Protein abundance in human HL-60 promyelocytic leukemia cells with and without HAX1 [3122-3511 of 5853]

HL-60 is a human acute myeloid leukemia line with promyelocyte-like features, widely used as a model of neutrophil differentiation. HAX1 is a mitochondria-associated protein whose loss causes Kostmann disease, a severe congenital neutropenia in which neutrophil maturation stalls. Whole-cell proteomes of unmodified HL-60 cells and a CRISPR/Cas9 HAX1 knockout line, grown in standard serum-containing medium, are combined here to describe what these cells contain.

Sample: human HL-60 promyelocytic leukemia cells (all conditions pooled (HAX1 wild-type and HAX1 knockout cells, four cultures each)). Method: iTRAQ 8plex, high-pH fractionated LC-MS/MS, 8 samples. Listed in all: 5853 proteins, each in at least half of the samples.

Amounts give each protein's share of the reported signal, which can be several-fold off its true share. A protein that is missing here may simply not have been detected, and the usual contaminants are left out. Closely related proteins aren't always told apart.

gene_name	protein_id	share (ppm)
CSNK1G2/CSNK1G3	P78368	75
UNC119B	A6NIH7	75
EIF2AK4	Q9P2K8	75
PATL1	Q86TB9	75
GGA2	Q9UJY4	75
SLC25A1	P53007	75
TTK	P33981	75
GPD2	P43304	75
VPS50	Q96JG6	74
RPL36A/RPL36AL	P83881	74
UROD	P06132	74
HERC4	Q5GLZ8	74
LSM4	Q9Y4Z0	74
SRBD1	Q8N5C6	74
CHMP2B	Q9UQN3	74
ATP2B1	P20020	74
SMG7	Q92540	74
VKORC1L1	Q8N0U8	74
ZWILCH	Q9H900	74
CCDC9	Q9Y3X0	74
ORC2	Q13416	74
KDM1B	Q8NB78	74
UBE2A	P49459	74
UQCC1	Q9NVA1	74
TRIM26	Q12899	74
ITGB1	P05556	74
NDOR1	Q9UHB4	74
SCD	O00767	74
MTERF4	Q7Z6M4	74
BAX	Q07812	74
USP34	Q70CQ2	74
DNAJC21	Q5F1R6	74
CASP8	Q14790	74
FERMT1	Q9BQL6	74
SLC2A1	P11166	73
GTPBP3	Q969Y2	73
RLIG1	Q8N999	73
ENDOG	Q14249	73
ARHGAP19	Q14CB8	73
LRRC8C	Q8TDW0	73
DHCR24	Q15392	73
NDUFA7	O95182	73
CHLSN	Q9BRJ6	73
TASOR	Q9UK61	73
EXOC5	O00471	73
NUDT22	Q9BRQ3	73
NIF3L1	Q9GZT8	73
NUCKS1	Q9H1E3	73
ADAM10	O14672	73
LZTFL1	Q9NQ48	73
EXOSC2	Q13868	73
MRPS26	Q9BYN8	73
NCBP3	Q53F19	73
DCP1A	Q9NPI6	73
COMMD2	Q86X83	73
NBN	O60934	73
RSRC2	Q7L4I2	73
MAP3K7	O43318	73
MED14	O60244	73
APP	P05067	73
BOLA2	Q9H3K6	73
TTC39C	Q8N584	72
EDF1	O60869	72
NECTIN2	Q92692	72
NF2	P35240	72
RIOX2	Q8IUF8	72
SETDB1	Q15047	72
OXA1L	Q15070	72
PRRC1	Q96M27	72
CCZ1/CCZ1B	P86791	72
SSNA1	O43805	72
PYROXD1	Q8WU10	72
MITD1	Q8WV92	72
ARL2	P36404	72
PPP3R1	P63098	72
CHID1	Q9BWS9	72
RHEX	Q6ZWK4	72
CIAO2A	Q9H5X1	72
SHPRH	Q149N8	72
DMAP1	Q9NPF5	72
CANT1	Q8WVQ1	72
TFCP2	Q12800	72
AGPAT5	Q9NUQ2	72
NFU1	Q9UMS0	71
RABL3	Q5HYI8	71
MRPL23	Q16540	71
PIBF1	Q8WXW3	71
UFSP2	Q9NUQ7	71
RNASEH1	O60930	71
ATP13A3	Q9H7F0	71
UHRF2	Q96PU4	71
H1-10	Q92522	71
TTC19	Q6DKK2	71
PDPK1/PDPK2P	O15530	71
SLC39A14	Q15043	71
STXBP5	Q5T5C0	71
ITGB7	P26010	71
ATPAF1	Q5TC12	71
UFC1	Q9Y3C8	71
RAB3D	O95716	71
MYD88	Q99836	71
KPNA1	P52294	71
ICAM3	P32942	71
INTS9	Q9NV88	71
FOCAD	Q5VW36	71
TBK1	Q9UHD2	71
TRAPPC3	O43617	71
RMND1	Q9NWS8	71
ELOA	Q14241	70
ARRDC1	Q8N5I2	70
PFDN6	O15212	70
STRN3	Q13033	70
ATF6B	Q99941	70
RAC2	P15153	70
KTI12	Q96EK9	70
RHOT1	Q8IXI2	70
MACROD1	Q9BQ69	70
BDH1	Q02338	70
SIRT1	Q96EB6	70
SMTN	P53814	70
HPS6	Q86YV9	70
MTMR1	Q13613	70
TMED5	Q9Y3A6	70
FAM162A	Q96A26	70
DYRK1A	Q13627	70
SRP19	P09132	70
ODF2	Q5BJF6	70
ZNF800	Q2TB10	70
SEC61B	P60468	70
GMPPA	Q96IJ6	70
AGAP3	Q96P47	70
ATP11A	P98196	70
MON1B	Q7L1V2	70
APOBR	Q0VD83	70
DIS3L	Q8TF46	70
RAB21	Q9UL25	69
FEM1B	Q9UK73	69
LSM6	P62312	69
SLAIN2	Q9P270	69
PPP1R9B	Q96SB3	69
TRIOBP	Q9H2D6	69
ACADSB	P45954	69
CUSTOS	Q96C57	69
NAAA	Q02083	69
ELL	P55199	69
DNAJC10	Q8IXB1	69
IRF3	Q14653	69
ZMAT2	Q96NC0	69
PI4KA	P42356	69
LIN28B	Q6ZN17	69
GALK2	Q01415	69
B2M	P61769	69
NCOR1	O75376	69
RABEP1	Q15276	69
ZFYVE16	Q7Z3T8	69
ALDH5A1	P51649	69
RFK	Q969G6	69
NUDT3	O95989	69
OSGEP	Q9NPF4	69
CD81	P60033	69
VAMP8	Q9BV40	69
NIPSNAP1	Q9BPW8	69
APBB1IP	Q7Z5R6	69
USP32	Q8NFA0	69
STARD7	Q9NQZ5	69
TMA16	Q96EY4	69
ERAL1	O75616	69
TIMM17B	O60830	69
MTF2	Q9Y483	68
NDUFA3	O95167	68
CD46	P15529	68
DTD1	Q8TEA8	68
TMEM165	Q9HC07	68
NCDN	Q9UBB6	68
SORL1	Q92673	68
MED4	Q9NPJ6	68
TRABD	Q9H4I3	68
ME1	P48163	68
DERPC	P0CG12	68
RBM3	P98179	68
SPC24	Q8NBT2	68
POM121C	A8CG34	68
DHX57	Q6P158	68
NDUFA4	O00483	68
NFX1	Q12986	68
SNAP23	O00161	68
KAT6A	Q92794	68
UBE2G1	P62253	68
MYO5A	Q9Y4I1	68
EXOC2	Q96KP1	68
MRPS11	P82912	68
UBE2D3/UBE2D2	P61077	68
CDCA7L	Q96GN5	67
TMCO1	Q9UM00	67
LDAH	Q9H6V9	67
ATP6V0A2	Q9Y487	67
CPNE2	Q96FN4	67
WIPI2	Q9Y4P8	67
LIG4	P49917	67
MPC2	O95563	67
ANKZF1	Q9H8Y5	67
LYPLA2	O95372	67
STK24	Q9Y6E0	67
GATM	P50440	67
AKAP8L	Q9ULX6	67
TMED3	Q9Y3Q3	67
SNF8	Q96H20	67
GSPT2	Q8IYD1	67
PRMT7	Q9NVM4	67
PYM1	Q9BRP8	67
STK11IP	Q8N1F8	67
ABHD17B	Q5VST6	67
PCGF6	Q9BYE7	67
PARVB	Q9HBI1	66
RABEP2	Q9H5N1	66
FSAF1	Q8NDD1	66
PSMC3IP	Q9P2W1	66
GUF1	Q8N442	66
NOL7	Q9UMY1	66
PTPN12	Q05209	66
HMCES	Q96FZ2	66
TRA2A	Q13595	66
CDC42BPA	Q5VT25	66
CUL4B	Q13620	66
PMF1	Q6P1K2	66
GTF2H2C/GTF2H2	Q6P1K8	66
SEC24A	O95486	66
UBE2Z	Q9H832	66
AK4	P27144	66
CUTA	O60888	66
DHX40	Q8IX18	66
EIF2AK2	P19525	66
MBP	P02686	66
MICOS13	Q5XKP0	66
AGAP2	Q99490	66
TJAP1	Q5JTD0	66
PIH1D1	Q9NWS0	66
SRCAP	Q6ZRS2	66
NELFB	Q8WX92	66
MLYCD	O95822	66
CHMP6	Q96FZ7	66
SPAST	Q9UBP0	65
CNOT11	Q9UKZ1	65
MAIP1	Q8WWC4	65
FBXO30	Q8TB52	65
NDUFB9	Q9Y6M9	65
MTX2	O75431	65
CLSPN	Q9HAW4	65
ADPRS	Q9NX46	65
COQ5	Q5HYK3	65
NUDT9	Q9BW91	65
IAH1	Q2TAA2	65
NDUFS5	O43920	65
PRMT6	Q96LA8	65
MT1X/MT2A/MT1G/…	P80297	65
CLK3	P49761	65
TGOLN2	O43493	65
TRUB2	O95900	65
FBXO4	Q9UKT5	65
PHC2	Q8IXK0	65
PPIF	P30405	65
NDUFA8	P51970	65
ZNF593	O00488	65
ACAP1	Q15027	65
AP2S1	P53680	65
CIRBP	Q14011	65
ERCC3	P19447	65
SUMO1/SUMO1P1	P63165	65
HMGN2	P05204	65
DNAJC17	Q9NVM6	65
ATP5ME	P56385	65
SOD1	P00441	64
ISG20L2	Q9H9L3	64
PEX19	P40855	64
ASAH1	Q13510	64
CENPQ	Q7L2Z9	64
RAPGEF1	Q13905	64
LIMS1	P48059	64
UBE2J1	Q9Y385	64
NCS1	P62166	64
CEP55	Q53EZ4	64
LCLAT1	Q6UWP7	64
NAA40	Q86UY6	64
DUSP23	Q9BVJ7	64
ZC3HC1	Q86WB0	64
MANBA	O00462	64
GDAP2	Q9NXN4	64
TAF1L/TAF1	Q8IZX4	64
OSBPL9	Q96SU4	64
MOB4	Q9Y3A3	64
SMG8	Q8ND04	64
TAF6L	Q9Y6J9	64
TRIM14	Q14142	63
CACNA2D1	P54289	63
GPX4	P36969	63
CFDP1	Q9UEE9	63
TIMM21	Q9BVV7	63
PHLDB1	Q86UU1	63
KANSL1	Q7Z3B3	63
DCAF11	Q8TEB1	63
MSTO1	Q9BUK6	63
MBLAC2	Q68D91	63
MCM3AP	O60318	63
NDUFC2	O95298	63
SLC7A1	P30825	63
CTDSPL2	Q05D32	63
LRCH3	Q96II8	63
EI24	O14681	63
TCIRG1	Q13488	63
MBD1	Q9UIS9	63
STX6	O43752	63
TOP3B	O95985	63
MTFR2	Q6P444	63
TMEM30A	Q9NV96	63
LRRC58	Q96CX6	63
IGBP1	P78318	63
TTC5	Q8N0Z6	62
POLR3E	Q9NVU0	62
TRIT1	Q9H3H1	62
HMG20A	Q9NP66	62
ERGIC2	Q96RQ1	62
WDR26	Q9H7D7	62
H1-2	P16403	62
IRGQ	Q8WZA9	62
STAM2	O75886	62
NDUFB4	O95168	62
METTL1	Q9UBP6	62
TBC1D10B	Q4KMP7	62
OTULIN	Q96BN8	62
RAB20	Q9NX57	62
TAF9B	Q9HBM6	62
FLOT1	O75955	62
FNDC3A	Q9Y2H6	62
DOCK7	Q96N67	62
CRTAP	O75718	62
GRAMD4	Q6IC98	62
ANKRD13A	Q8IZ07	62
RTCA	O00442	62
SEPHS1	P49903	62
CHMP5	Q9NZZ3	62
ATAD1	Q8NBU5	62
CD47	Q08722	62
PCYT2	Q99447	62
GUSB	P08236	62
BCL7B	Q9BQE9	62
PLA2G4A	P47712	61
RUNX1	Q01196	61
SLC39A10	Q9ULF5	61
ETV6	P41212	61
NAT1	P18440	61
CASP6	P55212	61
PHF14	O94880	61
SRGAP2/SRGAP2B	O75044	61
RMDN1	Q96DB5	61
SLC25A22	Q9H936	61
CIAO2B	Q9Y3D0	61
NSMAF	Q92636	61
WDR62	O43379	61
CDCA3	Q99618	61
TCF20	Q9UGU0	61
MRPS17	Q9Y2R5	61
SFXN3	Q9BWM7	61
GALE	Q14376	61
TRAF1	Q13077	61
MIEF1	Q9NQG6	61
UVRAG	Q9P2Y5	61
ABCB8	Q9NUT2	61
HTRA2	O43464	61
SNTB2	Q13425	61
DCTD	P32321	61
NUDT4	Q9NZJ9	61
ATP6V1G1	O75348	61
TMED4	Q7Z7H5	60
MRPL18	Q9H0U6	60
TCAF1	Q9Y4C2	60
ARFGEF2	Q9Y6D5	60
GPCPD1	Q9NPB8	60
EFL1	Q7Z2Z2	60
SDF2L1	Q9HCN8	60
ECI2	O75521	60
TUBE1	Q9UJT0	60
SLC38A2	Q96QD8	60
RPS6KA4	O75676	60
RHOF	Q9HBH0	60
TUT7	Q5VYS8	60
DNAJB14	Q8TBM8	60
C15orf39	Q6ZRI6	60
CTSG	P08311	60
MT-ND5	P03915	60
AGL	P35573	60